== Danio rerio snrnp40 – U5 small nuclear ribonucleoprotein 40 kDa protein ==

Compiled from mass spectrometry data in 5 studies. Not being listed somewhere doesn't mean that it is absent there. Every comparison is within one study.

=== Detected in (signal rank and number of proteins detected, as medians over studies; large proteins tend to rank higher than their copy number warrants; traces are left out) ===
* PAC2 cells; rank 1300 of 6400 (1 study)
* endothelial cells; rank 1100 of 2000 (1 study)
* larval trunk; rank 2300 of 5700 (1 study)
* liver; rank 2400 of 5200 (1 study)
* ventricle; rank 3300 of 5000 (1 study)
* atrium; rank 3600 of 5300 (1 study)